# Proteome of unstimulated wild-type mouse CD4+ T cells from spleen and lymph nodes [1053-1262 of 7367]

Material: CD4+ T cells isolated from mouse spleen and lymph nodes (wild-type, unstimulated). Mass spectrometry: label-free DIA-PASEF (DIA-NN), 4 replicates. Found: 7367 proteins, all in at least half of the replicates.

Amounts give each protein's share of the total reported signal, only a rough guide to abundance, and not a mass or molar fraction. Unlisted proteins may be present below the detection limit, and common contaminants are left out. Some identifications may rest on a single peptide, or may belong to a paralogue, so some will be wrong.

| gene | description | share (%) |
| --- | --- | --- |
| Uqcrq | Cytochrome b-c1 complex subunit 8 | 0.02 |
| Psmc6 | 26S proteasome regulatory subunit 10B | 0.019 |
| Denr | Density-regulated protein | 0.019 |
| Stt3a | Dolichyl-diphosphooligosaccharide--protein glycosyltransferase subunit STT3A | 0.019 |
| Foxk1 | Forkhead box protein K1 | 0.019 |
| Otub1 | Ubiquitin thioesterase OTUB1 | 0.019 |
| Acot2 | Acyl-coenzyme A thioesterase 2, mitochondrial | 0.019 |
| Fdxr | NADPH:adrenodoxin oxidoreductase, mitochondrial | 0.019 |
| Psmd1 | 26S proteasome non-ATPase regulatory subunit 1 | 0.019 |
| Casp8 | Caspase-8 | 0.019 |
| Cep120 | Centrosomal protein of 120 kDa | 0.019 |
| Mtpn | Myotrophin | 0.019 |
| Hpcal1 | Hippocalcin-like protein 1 | 0.019 |
| Msh6 | DNA mismatch repair protein Msh6 | 0.019 |
| Acp6 | Lysophosphatidic acid phosphatase type 6 | 0.019 |
| Pds5a | Sister chromatid cohesion protein PDS5 homolog A | 0.019 |
| Vps36 | Vacuolar protein-sorting-associated protein 36 | 0.019 |
| Sart1 | U4/U6.U5 tri-snRNP-associated protein 1 | 0.019 |
| Tars1 | Threonine--tRNA ligase 1, cytoplasmic | 0.019 |
| Ndufa7 | NADH dehydrogenase [ubiquinone] 1 alpha subcomplex subunit 7 | 0.019 |
| Stk38 | Serine/threonine-protein kinase 38 | 0.019 |
| Rasal3 | RAS protein activator like-3 | 0.019 |
| Tmem254 | Transmembrane protein 254 | 0.019 |
| Luc7l | Putative RNA-binding protein Luc7-like 1 | 0.019 |
| Pds5b | Sister chromatid cohesion protein PDS5 homolog B | 0.019 |
| Wdr82 | WD repeat-containing protein 82 | 0.019 |
| Snrpb2 | U2 small nuclear ribonucleoprotein B'' | 0.019 |
| Myh7 | Myosin-7 | 0.019 |
| Lsm8 | U6 snRNA-associated Sm-like protein LSm8 | 0.019 |
| Ogt | UDP-N-acetylglucosamine--peptide N-acetylglucosaminyltransferase 110 kDa subunit | 0.019 |
| Sec22b | Vesicle-trafficking protein SEC22b | 0.019 |
| Acss2 | Acetyl-coenzyme A synthetase, cytoplasmic | 0.019 |
| Psmd5 | 26S proteasome non-ATPase regulatory subunit 5 | 0.019 |
| Add3 | Gamma-adducin | 0.019 |
| Alox5ap | Arachidonate 5-lipoxygenase-activating protein | 0.019 |
| Insrr | Insulin receptor-related protein | 0.019 |
| Luc7l3 | Luc7-like protein 3 | 0.019 |
| Ddi2 | Protein DDI1 homolog 2 | 0.019 |
| Xab2 | Pre-mRNA-splicing factor SYF1 | 0.019 |
| Fip1l1 | Pre-mRNA 3'-end-processing factor FIP1 | 0.019 |
| Tbc1d10c | Carabin | 0.019 |
| Dnmt1 | DNA (cytosine-5)-methyltransferase 1 | 0.019 |
| Ddb1 | DNA damage-binding protein 1 | 0.019 |
| Uqcrb | Cytochrome b-c1 complex subunit 7 | 0.019 |
| Hdhd5 | Haloacid dehalogenase-like hydrolase domain-containing 5 | 0.019 |
| Nudt21 | Cleavage and polyadenylation specificity factor subunit 5 | 0.019 |
| Polr2a | DNA-directed RNA polymerase II subunit RPB1 | 0.019 |
| Echs1 | Enoyl-CoA hydratase, mitochondrial | 0.019 |
| Cd74 | H-2 class II histocompatibility antigen gamma chain | 0.019 |
| Gsto1 | Glutathione S-transferase omega-1 | 0.019 |
| Rtn3 | Reticulon-3 | 0.019 |
| Vamp8 | Vesicle-associated membrane protein 8 | 0.019 |
| Rab27a | Ras-related protein Rab-27A | 0.019 |
| Frg1 | Protein FRG1 | 0.019 |
| Abcb7 | Iron-sulfur clusters transporter ABCB7, mitochondrial | 0.019 |
| Rcsd1 | CapZ-interacting protein | 0.019 |
| Rpa2 | Replication protein A 32 kDa subunit | 0.019 |
| Aak1 | AP2-associated protein kinase 1 | 0.019 |
| Ahsa1 | Activator of 90 kDa heat shock protein ATPase homolog 1 | 0.019 |
| Hsd17b10 | 3-hydroxyacyl-CoA dehydrogenase type-2 | 0.019 |
| Caprin1 | Caprin-1 | 0.019 |
| Bola2 | BolA-like protein 2 | 0.019 |
| Arl6ip5 | PRA1 family protein 3 | 0.019 |
| Ppih | Peptidyl-prolyl cis-trans isomerase H | 0.019 |
| Arhgap4 | Rho GTPase-activating protein 4 | 0.019 |
| Pmm2 | Phosphomannomutase 2 | 0.019 |
| Ubac2 | Ubiquitin-associated domain-containing protein 2 | 0.019 |
| Prpf40a | Pre-mRNA-processing factor 40 homolog A | 0.019 |
| Kcnab2 | Voltage-gated potassium channel subunit beta-2 | 0.019 |
| Ripor2 | Rho family-interacting cell polarization regulator 2 | 0.019 |
| Mob3a | MOB kinase activator 3A | 0.019 |
| Skp1 | S-phase kinase-associated protein 1 | 0.019 |
| Nup98 | Nuclear pore complex protein Nup98-Nup96 | 0.019 |
| Cyc1 | Cytochrome c1, heme protein, mitochondrial | 0.019 |
| Parp3 | Protein mono-ADP-ribosyltransferase PARP3 | 0.019 |
| Ndufa13 | NADH dehydrogenase [ubiquinone] 1 alpha subcomplex subunit 13 | 0.019 |
| Cpne3 | Copine-3 | 0.018 |
| Exosc5 | Exosome complex component RRP46 | 0.018 |
| Ca2 | Carbonic anhydrase 2 | 0.018 |
| Ifi35 | Interferon-induced 35 kDa protein homolog | 0.018 |
| Slc25a1 | Tricarboxylate transport protein, mitochondrial | 0.018 |
| Cab39 | Calcium-binding protein 39 | 0.018 |
| Esyt2 | Extended synaptotagmin-2 | 0.018 |
| Farsa | Phenylalanine--tRNA ligase alpha subunit | 0.018 |
| Cops4 | COP9 signalosome complex subunit 4 | 0.018 |
| Mta1 | Metastasis-associated protein MTA1 | 0.018 |
| Lnpep | Leucyl-cystinyl aminopeptidase | 0.018 |
| Ociad1 | OCIA domain-containing protein 1 | 0.018 |
| Samm50 | Sorting and assembly machinery component 50 homolog | 0.018 |
| Rab35 | Ras-related protein Rab-35 | 0.018 |
| Impdh1 | Inosine-5'-monophosphate dehydrogenase 1 | 0.018 |
| Rtn4 | Reticulon-4 | 0.018 |
| Exosc9 | Exosome complex component RRP45 | 0.018 |
| Eif3f | Eukaryotic translation initiation factor 3 subunit F | 0.018 |
| Ostf1 | Osteoclast-stimulating factor 1 | 0.018 |
| Ik | Protein Red | 0.018 |
| Atp6v1b2 | V-type proton ATPase subunit B, brain isoform | 0.018 |
| Atp5mk | ATP synthase F(0) complex subunit k, mitochondrial | 0.018 |
| Psme3 | Proteasome activator complex subunit 3 | 0.018 |
| Atp5mg | ATP synthase F(0) complex subunit g, mitochondrial | 0.018 |
| Hsd17b11 | Estradiol 17-beta-dehydrogenase 11 | 0.018 |
| Napa | Alpha-soluble NSF attachment protein | 0.018 |
| Nop2 | 28S rRNA (cytosine-C(5))-methyltransferase | 0.018 |
| Nmt1 | Glycylpeptide N-tetradecanoyltransferase 1 | 0.018 |
| Rars1 | Arginine--tRNA ligase, cytoplasmic | 0.018 |
| Ndufb10 | NADH dehydrogenase [ubiquinone] 1 beta subcomplex subunit 10 | 0.018 |
| Ahnak | AHNAK nucleoprotein (desmoyokin) | 0.018 |
| Tes | Testin | 0.018 |
| Oat | Ornithine aminotransferase, mitochondrial | 0.018 |
| Ash2l | Set1/Ash2 histone methyltransferase complex subunit ASH2 | 0.018 |
| Bzw2 | eIF5-mimic protein 1 | 0.018 |
| Glul | Glutamine synthetase | 0.018 |
| H2-K1 | H-2 class I histocompatibility antigen, K-B alpha chain | 0.018 |
| Hexb | Beta-hexosaminidase subunit beta | 0.018 |
| Phf5a | PHD finger-like domain-containing protein 5A | 0.018 |
| Bop1 | Ribosome biogenesis protein BOP1 | 0.018 |
| Gatad2b | Transcriptional repressor p66-beta | 0.018 |
| Gimap9 | GTPase IMAP family member 9 | 0.018 |
| Nop16 | Nucleolar protein 16 | 0.018 |
| Tpm1 | Tropomyosin alpha-1 chain | 0.018 |
| Ndufb7 | NADH dehydrogenase [ubiquinone] 1 beta subcomplex subunit 7 | 0.018 |
| Apoa1 | Apolipoprotein A-I | 0.018 |
| Itgb3 | Integrin beta-3 | 0.018 |
| Cd4 | T-cell surface glycoprotein CD4 | 0.018 |
| Fga | Fibrinogen alpha chain | 0.018 |
| Gbp7 | Guanylate-binding protein 7 | 0.018 |
| Yars | Tyrosine--tRNA ligase | 0.018 |
| Cdc37 | Hsp90 co-chaperone Cdc37 | 0.018 |
| Polr2c | DNA-directed RNA polymerase II subunit RPB3 | 0.018 |
| Mtap | S-methyl-5'-thioadenosine phosphorylase | 0.018 |
| Prps2 | Ribose-phosphate pyrophosphokinase 2 | 0.018 |
| Cd6 | T-cell differentiation antigen CD6 | 0.018 |
| Wars1 | Tryptophan--tRNA ligase, cytoplasmic | 0.018 |
| Rangap1 | Ran GTPase-activating protein 1 | 0.018 |
| Crkl | Crk-like protein | 0.018 |
| Naga | Alpha-N-acetylgalactosaminidase | 0.017 |
| Smchd1 | Structural maintenance of chromosomes flexible hinge domain-containing protein 1 | 0.017 |
| Serf2 | Small EDRK-rich factor 2 | 0.017 |
| Atp5mj | ATP synthase F(0) complex subunit j, mitochondrial | 0.017 |
| Snx2 | Sorting nexin-2 | 0.017 |
| Tdrp | Testis development-related protein | 0.017 |
| Des | Desmin | 0.017 |
| Pitrm1 | Presequence protease, mitochondrial | 0.017 |
| Cat | Catalase | 0.017 |
| Ufc1 | Ubiquitin-fold modifier-conjugating enzyme 1 | 0.017 |
| Naa50 | N-alpha-acetyltransferase 50 | 0.017 |
| Cd28 | T-cell-specific surface glycoprotein CD28 | 0.017 |
| Polr2i | DNA-directed RNA polymerase II subunit RPB9 | 0.017 |
| Nipsnap2 | Protein NipSnap homolog 2 | 0.017 |
| Nampt | Nicotinamide phosphoribosyltransferase | 0.017 |
| Eif3k | Eukaryotic translation initiation factor 3 subunit K | 0.017 |
| Auh | Methylglutaconyl-CoA hydratase, mitochondrial | 0.017 |
| Irgm1 | Immunity-related GTPase family M protein 1 | 0.017 |
| Nckap1l | Nck-associated protein 1-like | 0.017 |
| Hdac2 | Histone deacetylase 2 | 0.017 |
| Dnajb1 | DnaJ homolog subfamily B member 1 | 0.017 |
| Lrrc47 | Leucine-rich repeat-containing protein 47 | 0.017 |
| Atad3a | ATPase family AAA domain-containing protein 3A | 0.017 |
| Xrcc1 | DNA repair protein XRCC1 | 0.017 |
| Rbm22 | Pre-mRNA-splicing factor RBM22 | 0.017 |
| Decr1 | 2,4-dienoyl-CoA reductase [(3E)-enoyl-CoA-producing], mitochondrial | 0.017 |
| Tmed7 | Transmembrane p24-trafficking protein 7 | 0.017 |
| Ap2a2 | AP-2 complex subunit alpha-2 | 0.017 |
| Micos13 | MICOS complex subunit MIC13 | 0.017 |
| Dlat | Dihydrolipoyllysine-residue acetyltransferase component of pyruvate dehydrogenase complex, mitochondrial | 0.017 |
| Tomm40 | Mitochondrial import receptor subunit TOM40 homolog | 0.017 |
| Def6 | Differentially expressed in FDCP 6 | 0.017 |
| Psmd8 | 26S proteasome non-ATPase regulatory subunit 8 | 0.017 |
| Hnrnph1 | Heterogeneous nuclear ribonucleoprotein H | 0.017 |
| Serpinc1 | Antithrombin-III | 0.017 |
| Polr2e | DNA-directed RNA polymerases I, II, and III subunit RPABC1 | 0.017 |
| Sugt1 | Protein SGT1 homolog | 0.017 |
| G3bp2 | Ras GTPase-activating protein-binding protein 2 | 0.017 |
| Galk2 | N-acetylgalactosamine kinase | 0.017 |
| Ccm2 | Cerebral cavernous malformations protein 2 homolog | 0.017 |
| Mob1b/Mob1a | MOB kinase activator 1B | 0.017 |
| Rab10 | Ras-related protein Rab-10 | 0.017 |
| Ppil1 | Peptidyl-prolyl cis-trans isomerase-like 1 | 0.017 |
| Tuba1a | Tubulin alpha-1A chain | 0.017 |
| Fau | Ubiquitin-like FUBI-ribosomal protein eS30 fusion protein | 0.017 |
| Epsti1 | Epithelial-stromal interaction protein 1 | 0.017 |
| Cytip | Cytohesin-interacting protein | 0.017 |
| Ddx39a | ATP-dependent RNA helicase DDX39A | 0.017 |
| Plaa | Phospholipase A-2-activating protein | 0.017 |
| Rbm10 | RNA-binding protein 10 | 0.017 |
| Bud31 | Protein BUD31 homolog | 0.017 |
| Larp7 | La-related protein 7 | 0.017 |
| Gsdmd | Gasdermin-D | 0.017 |
| Sash3 | SAM and SH3 domain-containing protein 3 | 0.017 |
| Aldh18a1 | Delta-1-pyrroline-5-carboxylate synthase | 0.017 |
| Ybx3 | Y-box-binding protein 3 | 0.017 |
| Chordc1 | Cysteine and histidine-rich domain-containing protein 1 | 0.017 |
| Preb | Guanine nucleotide-exchange factor SEC12 | 0.017 |
| Fam32a | Protein FAM32A | 0.017 |
| Agfg1 | Arf-GAP domain and FG repeat-containing protein 1 | 0.017 |
| Pgk2 | Phosphoglycerate kinase 2 | 0.017 |
| Tsnax | Translin-associated protein X | 0.017 |
| Apmap | Adipocyte plasma membrane-associated protein | 0.017 |
| Lrpprc | Leucine-rich PPR motif-containing protein, mitochondrial | 0.017 |
| Pycr3 | Pyrroline-5-carboxylate reductase 3 | 0.017 |
| Rapgef6 | Rap guanine nucleotide exchange factor (GEF) 6 | 0.017 |
| Ctnnbl1 | Beta-catenin-like protein 1 | 0.017 |
| Hsd17b4 | Peroxisomal multifunctional enzyme type 2 | 0.017 |
| Sar1a | Small COPII coat GTPase SAR1A | 0.017 |
| Gnb1 | Guanine nucleotide-binding protein G(I)/G(S)/G(T) subunit beta-1 | 0.017 |
| Sympk | Symplekin | 0.017 |
| Hacd3 | Very-long-chain (3R)-3-hydroxyacyl-CoA dehydratase 3 | 0.017 |
| Asah1 | Acid ceramidase | 0.016 |
| Aifm1 | Apoptosis-inducing factor 1, mitochondrial | 0.016 |
| Cbx5 | Chromobox protein homolog 5 | 0.016 |